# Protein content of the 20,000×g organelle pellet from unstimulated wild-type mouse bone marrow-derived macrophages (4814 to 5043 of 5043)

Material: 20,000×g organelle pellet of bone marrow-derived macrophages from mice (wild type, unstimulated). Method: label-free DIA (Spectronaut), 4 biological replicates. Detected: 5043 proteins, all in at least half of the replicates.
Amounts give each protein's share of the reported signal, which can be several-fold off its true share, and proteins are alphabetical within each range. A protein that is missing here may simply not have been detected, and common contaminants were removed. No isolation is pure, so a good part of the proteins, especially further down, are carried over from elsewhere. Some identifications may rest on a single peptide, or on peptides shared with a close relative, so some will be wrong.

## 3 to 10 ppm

| gene | accession | name |
| --- | --- | --- |
| Atrx | Q61687 | Transcriptional regulator ATRX |
| Cpq | Q9WVJ3 | Carboxypeptidase Q |
| Mapkap1 | Q8BKH7 | Target of rapamycin complex 2 subunit MAPKAP1 |
| Pkp4 | Q68FH0 | Plakophilin-4 |
| Samsn1 | P57725 | SAM domain-containing protein SAMSN-1 |
| Tmem208 | Q9CR96 | Transmembrane protein 208 |

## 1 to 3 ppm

| gene | protein id | protein name |
| --- | --- | --- |
| Acp6 | Q8BP40 | Lysophosphatidic acid phosphatase type 6 |
| Acyp2 | P56375 | Acylphosphatase-2 |
| Adck1 | Q9D0L4 | AarF domain-containing protein kinase 1 |
| Akna | Q80VW7 | Microtubule organization protein AKNA |
| Akt1s1 | Q9D1F4 | Proline-rich AKT1 substrate 1 |
| Appbp2 | Q9DAX9 | Amyloid protein-binding protein 2 |
| Atf3 | Q60765 | Cyclic AMP-dependent transcription factor ATF-3 |
| Atp13a3 | Q5XF89 | Polyamine-transporting ATPase 13A3 |
| Baz1a | O88379 | Bromodomain adjacent to zinc finger domain protein 1A |
| Bloc1s6 | Q9R0C0 | Biogenesis of lysosome-related organelles complex 1 subunit 6 |
| Bod1l | E9Q6J5 | Biorientation of chromosomes in cell division protein 1-like 1 |
| Brix1 | Q9DCA5 | Ribosome biogenesis protein BRX1 homolog |
| Casc3 | Q8K3W3 | Protein CASC3 |
| Ccdc91 | Q9D8L5 | Coiled-coil domain-containing protein 91 |
| Cd80 | Q00609 | T-lymphocyte activation antigen CD80 |
| Cdc40 | Q9DC48 | Pre-mRNA-processing factor 17 |
| Cdc73 | Q8JZM7 | Parafibromin |
| Cdkn1b | P46414 | Cyclin-dependent kinase inhibitor 1B |
| Cenpk | Q9ESN5 | Centromere protein K |
| Cep85 | Q8BMK0 | Centrosomal protein of 85 kDa |
| Chid1 | Q922Q9 | Chitinase domain-containing protein 1 |
| Chtf18 | Q8BIW9 | Chromosome transmission fidelity protein 18 homolog |
| Clec6a | Q9JKF4 | C-type lectin domain family 6 member A |
| Col28a1 | Q2UY11 | Collagen alpha-1(XXVIII) chain |
| Col9a2 | Q07643 | Collagen alpha-2(IX) chain |
| Copz2 | Q9JHH9 | Coatomer subunit zeta-2 |
| Ctdspl | P58465 | CTD small phosphatase-like protein |
| Cyp4f3/Cyp4f14 | Q99N16 | Cytochrome P450 4F3 |
| Cyth2 | P63034 | Cytohesin-2 |
| Dcaf11 | Q91VU6 | DDB1- and CUL4-associated factor 11 |
| Ddx24 | Q9ESV0 | ATP-dependent RNA helicase DDX24 |
| Ddx27 | Q921N6 | Probable ATP-dependent RNA helicase DDX27 |
| Ddx49 | Q4FZF3 | Probable ATP-dependent RNA helicase DDX49 |
| Ddx54 | Q8K4L0 | ATP-dependent RNA helicase DDX54 |
| Dhrs13 | Q5SS80 | Dehydrogenase/reductase SDR family member 13 |
| Eef2kmt | Q3UZW7 | Protein-lysine N-methyltransferase EEF2KMT |
| Efr3b | Q6ZQ18 | Protein EFR3 homolog B |
| Eif4ebp2 | P70445 | Eukaryotic translation initiation factor 4E-binding protein 2 |
| Eloa | Q8CB77 | Elongin-A |
| Ergic2 | Q9CR89 | Endoplasmic reticulum-Golgi intermediate compartment protein 2 |
| Etv3 | Q8R4Z4 | ETS translocation variant 3 |
| Fabp4 | P04117 | Fatty acid-binding protein, adipocyte |
| Fadd | Q61160 | FAS-associated death domain protein |
| Fiz1 | Q9WTJ4 | Flt3-interacting zinc finger protein 1 |
| Frmd6 | Q8C0V9 | FERM domain-containing protein 6 |
| Fuom | Q8R2K1 | Fucose mutarotase |
| Gcc2 | Q8CHG3 | GRIP and coiled-coil domain-containing protein 2 |
| Golga4 | Q91VW5 | Golgin subfamily A member 4 |
| Golim4 | Q8BXA1 | Golgi integral membrane protein 4 |
| Gtf2e2 | Q9D902 | General transcription factor IIE subunit 2 |
| Gtpbp3 | Q923K4 | 5-taurinomethyluridine-[tRNA] synthase subunit GTPB3, mitochondrial |
| Gxylt1 | Q3UHH8 | Glucoside xylosyltransferase 1 |
| Hjurp | Q6PG16 | Holliday junction recognition protein |
| Hmgn5 | Q9JL35 | High mobility group nucleosome-binding domain-containing protein 5 |
| Hpse | Q6YGZ1 | Heparanase |
| Ifi205a | Q8CGE8 | Interferon-activable protein 205-A |
| Ifit2 | Q64112 | Interferon-induced protein with tetratricopeptide repeats 2 |
| Il27 | Q8K3I6 | Interleukin-27 subunit alpha |
| Ints3 | Q7TPD0 | Integrator complex subunit 3 |
| Isg20 | Q9JL16 | Interferon-stimulated gene 20 kDa protein |
| Isy1 | Q69ZQ2 | Pre-mRNA-splicing factor ISY1 homolog |
| Kif20a | P97329 | Kinesin-like protein KIF20A |
| Kif22 | Q3V300 | Kinesin-like protein KIF22 |
| Maip1 | Q8BHE8 | m-AAA protease-interacting protein 1, mitochondrial |
| Max | P28574 | Protein max |
| Mkrn2 | Q9ERV1 | E3 ubiquitin-protein ligase makorin-2 |
| Mnat1 | P51949 | CDK-activating kinase assembly factor MAT1 |
| Mpi | Q924M7 | Mannose-6-phosphate isomerase |
| Mre11 | Q61216 | Double-strand break repair protein MRE11 |
| Mrpl38 | Q8K2M0 | Large ribosomal subunit protein mL38 |
| Mrpl57 | Q9CQF8 | Large ribosomal subunit protein mL63 |
| Msrb2 | Q78J03 | Methionine-R-sulfoxide reductase B2, mitochondrial |
| Mtfr1l | Q9CWE0 | Mitochondrial fission regulator 1-like |
| Mtnd5 | P03921 | NADH-ubiquinone oxidoreductase chain 5 |
| Nfkbiz | Q9EST8 | NF-kappa-B inhibitor zeta |
| Nlrp1b/Nlrp1a | A1Z198 | NACHT, LRR and PYD domains-containing protein 1b allele 2 |
| Nr2c2ap | Q3TV70 | Nuclear receptor 2C2-associated protein |
| Nsmce2 | Q91VT1 | E3 SUMO-protein ligase NSE2 |
| Nusap1 | Q9ERH4 | Nucleolar and spindle-associated protein 1 |
| Orc4 | O88708 | Origin recognition complex subunit 4 |
| P2ry12 | Q9CPV9 | P2Y purinoceptor 12 |
| Paat | Q9D2Q3 | ATPase PAAT |
| Pcid2 | Q8BFV2 | PCI domain-containing protein 2 |
| Pex12 | Q8VC48 | Peroxisome assembly protein 12 |
| Phf11 | A6H5X4 | PHD finger protein 11 |
| Phip | Q8VDD9 | PH-interacting protein |
| Pi4k2b | Q8CBQ5 | Phosphatidylinositol 4-kinase type 2-beta |
| Pla2g7 | Q60963 | Platelet-activating factor acetylhydrolase |
| Pofut1 | Q91ZW2 | GDP-fucose protein O-fucosyltransferase 1 |
| Pole | Q9WVF7 | DNA polymerase epsilon catalytic subunit A |
| Polr2d | Q9D7M8 | DNA-directed RNA polymerase II subunit RPB4 |
| Ppa2 | Q91VM9 | Inorganic pyrophosphatase 2, mitochondrial |
| Ppm1f | Q8CGA0 | Protein phosphatase 1F |
| Prkag2 | Q91WG5 | 5'-AMP-activated protein kinase subunit gamma-2 |
| Prp4k | Q61136 | Serine/threonine-protein kinase PRP4 homolog |
| Prpf38a | Q4FK66 | Pre-mRNA-splicing factor 38A |
| Prr11 | Q8BHE0 | Proline-rich protein 11 |
| Ptp4a3 | Q9D658 | Protein tyrosine phosphatase type IVA 3 |
| Pum3 | Q8BKS9 | Pumilio homolog 3 |
| Q9D7E4 | Q9D7E4 | UPF0449 protein C19orf25 homolog |
| Qrsl1 | Q9CZN8 | Glutamyl-tRNA(Gln) amidotransferase subunit A, mitochondrial |
| Rbm45 | Q8BHN5 | RNA-binding protein 45 |
| Rbmx2 | Q8R0F5 | RNA-binding motif protein, X-linked 2 |
| Rfc1 | P35601 | Replication factor C subunit 1 |
| Rfk | Q8CFV9 | Riboflavin kinase |
| Rft1 | Q8C3B8 | Man(5)GlcNAc(2)-PP-dolichol translocation protein RFT1 |
| Rhot2 | Q8JZN7 | Mitochondrial Rho GTPase 2 |
| Rpap2 | Q8VC34 | Putative RNA polymerase II subunit B1 CTD phosphatase Rpap2 |
| Rps27a | P62983 | Ubiquitin-ribosomal protein eS31 fusion protein |
| Sdhaf2 | Q8C6I2 | Succinate dehydrogenase assembly factor 2, mitochondrial |
| Selenbp1/Selenbp2 | P17563 | Methanethiol oxidase |
| Selenos | Q9BCZ4 | Selenoprotein S |
| Sipa1l3 | G3X9J0 | Signal-induced proliferation-associated 1-like protein 3 |
| Slc35e1 | Q8CD26 | Solute carrier family 35 member E1 |
| Slc46a1 | Q6PEM8 | Proton-coupled folate transporter |
| Slc9a7 | Q8BLV3 | Sodium/hydrogen exchanger 7 |
| Sltm | Q8CH25 | SAFB-like transcription modulator |
| Smarcal1 | Q8BJL0 | SWI/SNF-related matrix-associated actin-dependent regulator of chromatin subfamily A-like protein 1 |
| Smn1 | P97801 | Survival motor neuron protein |
| Smox | Q99K82 | Spermine oxidase |
| Smpd4 | Q6ZPR5 | Sphingomyelin phosphodiesterase 4 |
| Smyd2 | Q8R5A0 | N-lysine methyltransferase SMYD2 |
| Spats2 | Q8K1N4 | Spermatogenesis-associated serine-rich protein 2 |
| Sqle | P52019 | Squalene monooxygenase |
| Srd5a3 | Q9WUP4 | Polyprenal reductase |
| Srek1 | Q8BZX4 | Splicing regulatory glutamine/lysine-rich protein 1 |
| Tarbp2 | P97473 | RISC-loading complex subunit TARBP2 |
| Tars2 | Q3UQ84 | Threonine--tRNA ligase, mitochondrial |
| Tia1 | P52912 | Cytotoxic granule associated RNA binding protein TIA1 |
| Ticam2 | Q8BJQ4 | TIR domain-containing adapter molecule 2 |
| Timm10 | P62073 | Mitochondrial import inner membrane translocase subunit Tim10 |
| Tmem176a | Q9DCS1 | Transmembrane protein 176A |
| Tprkb | Q8QZZ7 | EKC/KEOPS complex subunit Tprkb |
| Tpx2 | A2APB8 | Targeting protein for Xklp2 |
| Trmt10c | Q3UFY8 | tRNA methyltransferase 10 homolog C |
| Tsr2 | Q8C8T8 | Pre-rRNA-processing protein TSR2 homolog |
| Ttc38 | A3KMP2 | Tetratricopeptide repeat protein 38 |
| Ttc39b | Q8BYY4 | Tetratricopeptide repeat protein 39B |
| Tubgcp5 | Q8BKN5 | Gamma-tubulin complex component 5 |
| Txnrd2 | Q9JLT4 | Thioredoxin reductase 2, mitochondrial |
| Ube2e2 | Q91W82 | Ubiquitin-conjugating enzyme E2 E2 |
| Ugt1a6 | Q64435 | UDP-glucuronosyltransferase 1A6 |
| Wdr83os | Q6ZWX0 | PAT complex subunit Asterix |
| Yju2 | Q9D6J3 | Splicing factor YJU2 |
| Znf330 | Q922H9 | Zinc finger protein 330 |
| Znf830 | Q8R1N0 | Zinc finger protein 830 |

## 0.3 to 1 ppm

| gene | protein id | name |
| --- | --- | --- |
| Alkbh5 | Q3TSG4 | RNA demethylase ALKBH5 |
| Angel2 | Q8K1C0 | Protein angel homolog 2 |
| Arhgap24 | Q8C4V1 | Rho GTPase-activating protein 24 |
| Champ1 | Q8K327 | Chromosome alignment-maintaining phosphoprotein 1 |
| Custos | Q3UY34 | Protein CUSTOS |
| Emg1 | O35130 | Ribosomal RNA small subunit methyltransferase NEP1 |
| Ep300 | B2RWS6 | Histone acetyltransferase p300 |
| Epb41l5/Epb41l4b | Q8BGS1 | Band 4.1-like protein 5 |
| Fem1c | Q8CEF1 | Protein fem-1 homolog C |
| Grap | Q9CX99 | GRB2-related adapter protein |
| Grcc10 | O35127 | Protein C10 |
| Gstk1 | Q9DCM2 | Glutathione S-transferase kappa 1 |
| H2ac20/Hist2h2aa1 | Q64523 | Histone H2A type 2-C |
| Ifi203 | O35368 | Interferon-activable protein 203 |
| Ifi211 | P0DOV1 | Interferon-activable protein 211 |
| Ikzf1 | Q03267 | DNA-binding protein Ikaros |
| Kif3c | O35066 | Kinesin-like protein KIF3C |
| Lin9 | Q8C735 | Protein lin-9 homolog |
| Map1lc3a | Q91VR7 | Microtubule-associated protein 1 light chain 3 alpha |
| Marf1 | Q8BJ34 | Meiosis regulator and mRNA stability factor 1 |
| Mcoln2 | Q8K595 | Mucolipin-2 |
| Mtfr2 | Q8VED8 | Mitochondrial fission regulator 2 |
| Mthfr | Q9WU20 | Methylenetetrahydrofolate reductase (NADPH) |
| Nanp | Q9CPT3 | N-acylneuraminate-9-phosphatase |
| Ndrg2 | Q9QYG0 | Protein NDRG2 |
| Nelfcd | Q922L6 | Negative elongation factor D |
| Nenf | Q9CQ45 | Neudesin |
| Noc4l | Q8BHY2 | Nucleolar complex protein 4 homolog |
| Nol9 | Q3TZX8 | Polynucleotide 5'-hydroxyl-kinase NOL9 |
| Nop14 | Q8R3N1 | Nucleolar protein 14 |
| Phkb | Q7TSH2 | Phosphorylase b kinase regulatory subunit beta |
| Pir | Q9D711 | Pirin |
| Pnpla7 | A2AJ88 | Patatin-like phospholipase domain-containing protein 7 |
| Ppie | Q9QZH3 | Peptidyl-prolyl cis-trans isomerase E |
| Rbm27 | Q5SFM8 | RNA-binding protein 27 |
| Sec14l1 | A8Y5H7 | SEC14-like protein 1 |
| Secisbp2l | Q6A098 | Selenocysteine insertion sequence-binding protein 2-like |
| Ska2 | Q9CR46 | SKA complex subunit 2 |
| Slc25a40 | Q8BGP6 | Mitochondrial glutathione transporter SLC25A40 |
| Slco3a1 | Q8R3L5 | Solute carrier organic anion transporter family member 3A1 |
| Tbc1d25 | A1A5B6 | TBC1 domain family member 25 |
| Timm29 | Q8BGX2 | Mitochondrial import inner membrane translocase subunit Tim29 |
| Uap1 | Q91YN5 | UDP-N-acetylhexosamine pyrophosphorylase |
| Uqcrh | P99028 | Cytochrome b-c1 complex subunit 6, mitochondrial |
| Zc3h4 | Q6ZPZ3 | Zinc finger CCCH domain-containing protein 4 |

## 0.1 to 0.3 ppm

| gene name | accession | name |
| --- | --- | --- |
| Aktip | Q64362 | AKT-interacting protein |
| Aoah | O35298 | Acyloxyacyl hydrolase |
| Ghdc | Q99J23 | GH3 domain-containing protein |
| Nfkbie | O54910 | NF-kappa-B inhibitor epsilon |
| Phf6 | Q9D4J7 | PHD finger protein 6 |
| Phlpp1 | Q8CHE4 | PH domain leucine-rich repeat-containing protein phosphatase 1 |
| Polr1g | Q76KJ5 | DNA-directed RNA polymerase I subunit RPA34 |
| Prpf38b | Q80SY5 | Pre-mRNA-splicing factor 38B |
| Slc35c1 | Q8BLX4 | GDP-fucose transporter 1 |
| Slc48a1 | Q9D8M3 | Heme transporter HRG1 |
| Znf512 | Q69Z99 | Zinc finger protein 512 |

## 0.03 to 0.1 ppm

| gene | accession | description |
| --- | --- | --- |
| Mdc1 | Q5PSV9 | Mediator of DNA damage checkpoint protein 1 |

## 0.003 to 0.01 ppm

| gene | protein id | protein |
| --- | --- | --- |
| Dhx32 | Q8BZS9 | Putative pre-mRNA-splicing factor ATP-dependent RNA helicase DHX32 |
| Klhl11 | Q8CE33 | Kelch-like protein 11 |
| Paip2 | Q9D6V8 | Polyadenylate-binding protein-interacting protein 2 |
| Rad51 | Q08297 | DNA repair protein RAD51 homolog 1 |
| Rapgef5 | Q8C0Q9 | Rap guanine nucleotide exchange factor 5 |

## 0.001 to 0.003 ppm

| gene | accession | protein |
| --- | --- | --- |
| Emp2 | O88662 | Epithelial membrane protein 2 |
| Mid1ip1 | Q9CQ20 | Mid1-interacting protein 1 |

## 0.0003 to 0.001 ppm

| gene | protein id | protein name |
| --- | --- | --- |
| Adgre4 | Q91ZE5 | Adhesion G protein-coupled receptor E4 |
| Ago1 | Q8CJG1 | Protein argonaute-1 |
| Fundc1 | Q9DB70 | FUN14 domain-containing protein 1 |
| Llph | Q9D945 | Protein LLP homolog |
| Mcee | Q9D1I5 | Methylmalonyl-CoA epimerase, mitochondrial |
| Nol7 | Q9D7Z3 | U3 small nucleolar RNA-associated protein NOL7 |
| Nt5dc1 | Q8C5P5 | 5'-nucleotidase domain-containing protein 1 |
| Zeb2 | Q9R0G7 | Zinc finger E-box-binding homeobox 2 |
| Zfyve16 | Q80U44 | Zinc finger FYVE domain-containing protein 16 |

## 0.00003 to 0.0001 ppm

| symbol | accession | protein |
| --- | --- | --- |
| Srfbp1 | Q9CZ91 | Serum response factor-binding protein 1 |

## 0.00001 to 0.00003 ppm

| gene | accession | description |
| --- | --- | --- |
| Dap | Q91XC8 | Death-associated protein 1 |

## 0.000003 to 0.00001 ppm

| gene | protein id | name |
| --- | --- | --- |
| Ash2l | Q91X20 | Set1/Ash2 histone methyltransferase complex subunit ASH2 |
| St7 | Q99M96 | Suppressor of tumorigenicity 7 protein |
| Tor2a | Q8R1J9 | Torsin-2A |